Title: WDR3 – WD repeat domain 3, Sus scrofa

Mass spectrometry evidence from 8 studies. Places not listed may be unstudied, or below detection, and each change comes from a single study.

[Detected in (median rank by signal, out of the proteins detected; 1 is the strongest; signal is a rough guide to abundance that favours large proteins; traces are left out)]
- proximal colon: #1700 of 3500 (1 study)
- granulosa cells: #2000 of 3700 (2 studies, 1000 to 2900)
- pancreatic ductal organoids: #3400 of 8300 (1 study)
- anterior pituitary cells: #3100 of 6400 (1 study)
- pancreas: #3100 of 6500 (2 studies, 2300 to 3800)
- liver: #3500 of 5600 (1 study)